**Oxalate--CoA ligase (PCS60) in Saccharomyces cerevisiae**

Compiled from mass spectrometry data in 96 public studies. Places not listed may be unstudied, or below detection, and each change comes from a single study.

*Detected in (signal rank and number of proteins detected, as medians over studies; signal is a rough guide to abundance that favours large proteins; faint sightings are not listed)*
- meiotic cells [#320 of 2600 (1 study)]
- colonies [#410 of 2500 (1 study)]
- cultured cells [#780 of 3000 (81 studies, middle half 620 to 1100)]

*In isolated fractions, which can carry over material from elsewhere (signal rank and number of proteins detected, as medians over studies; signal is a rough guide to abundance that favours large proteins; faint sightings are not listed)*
- cultured cells, crude membranes [#140 of 3500 (1 study)]
- cultured cells, vacuoles [#110 of 1600 (4 studies, 91 to 180)]
- cultured cells, mitochondria [#280 of 2800 (5 studies, 110 to 660)]
- cultured cells, nucleus [#770 of 3400 (1 study)]
- cultured cells, 12,000 g pellet [#790 of 3600 (1 study)]
- cultured cells, insoluble fraction [#810 of 3200 (2 studies, 650 to 980)]
- cultured cells, 24,000 g pellet [#910 of 3400 (1 study)]
- cultured cells, 1,000 g pellet [#1100 of 3900 (1 study)]
- cultured cells, 3,000 g pellet [#1100 of 3900 (1 study)]

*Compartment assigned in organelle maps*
- peroxisome [yeast cells]
- endoplasmic reticulum (UniProt gives peroxisome) [yeast cells]

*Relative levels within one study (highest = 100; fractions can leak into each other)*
- fractions of cultured cells: crude membranes 100, whole 40, ER membranes, Rtn1 immunoisolation 38, carbonate-washed membranes 13
- fractions of cultured cells: 12,000 g pellet 100, 1,000 g pellet 93, 3,000 g pellet 91, 6,000 g pellet 74, down to 78,000 g pellet 1

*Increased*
- tunicamycin (4 h) vs untreated — wild-type Saccharomyces cerevisiae cells grown in SCD medium — 3.1× (n=4)
- rpn4 deletion vs wild type, both untreated — wild-type Saccharomyces cerevisiae cells grown in SCD medium — 1.8× (n=4)
- tunicamycin (4 h) vs untreated, in rpn4 deletion cells — wild-type Saccharomyces cerevisiae cells grown in SCD medium — 1.7× (n=4)
- replicatively aged vs young cells, both under caloric restriction — whole-cell extracts of Saccharomyces cerevisiae cells sorted by replicative age — 3.5× (n=3)
- 37 °C for 60 min vs 25 °C, wild type — Saccharomyces cerevisiae cells — 1.8× (n=3)
- 8 mM DTT (2 h) vs untreated — whole-cell homogenate of Saccharomyces cerevisiae (strain SSY122) cells grown in SCD medium — 1.6× (n=3)
- 2 ug/ml tunicamycin (3 h) vs untreated — whole-cell homogenate of Saccharomyces cerevisiae (strain SSY122) cells grown in SCD medium — 2.4× (n=3)
- ethanol vs glucose as carbon source, wild type — Saccharomyces cerevisiae cells — 3.1× (n=4)
- oleate vs glucose as carbon source — whole cells of Saccharomyces cerevisiae strain BY4741 — 2.7× (n=4)

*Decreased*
- nitrogen limitation (C/N 30) vs carbon limitation — Saccharomyces cerevisiae chemostat cultures at dilution rate 0.2 per hour — 3.1× (n=2)
- nitrogen limitation (C/N 50) vs carbon limitation — Saccharomyces cerevisiae chemostat cultures at dilution rate 0.2 per hour — 3.1× (n=2)
- nitrogen limitation (C/N 115) vs carbon limitation — Saccharomyces cerevisiae chemostat cultures at dilution rate 0.2 per hour — 2.8× (n=2)
- Hsf1 depletion with Msn2/Msn4 deletion vs wild type, at 37 °C for 60 min — Saccharomyces cerevisiae cells — 1.6× (n=3)
- spe1 deletion vs wild type, both under 6 h nitrogen starvation — Saccharomyces cerevisiae BY4741 yeast cells — 1.7× (n=4)
- GC7 vs no GC7, both in spe1 deletion under 6 h nitrogen starvation — Saccharomyces cerevisiae BY4741 yeast cells — 1.8× (n=4)
- 37 °C vs 23 °C in wild type — mitochondria isolated from Saccharomyces cerevisiae YPH499 cells — 2.8× (n=4)

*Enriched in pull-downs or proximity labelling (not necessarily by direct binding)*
- Hsp78-GFP pull-down vs control pull-down, both in rho0 cells — anti-GFP pull-downs from Saccharomyces cerevisiae rho0 cells lacking mitochondrial DNA grown in galactose medium — quantified only in rho0 Hsp78-GFP (n=4)

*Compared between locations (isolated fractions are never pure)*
- Elo3-isolated ER membranes vs whole cell lysate — Saccharomyces cerevisiae cells expressing Elo3 bait grown in SCD complete medium — 2.6× lower (n=3)
- Rtn1-isolated ER membranes vs whole cell lysate — Saccharomyces cerevisiae cells expressing Rtn1 bait grown in SCD complete medium — 2.3× lower (n=3)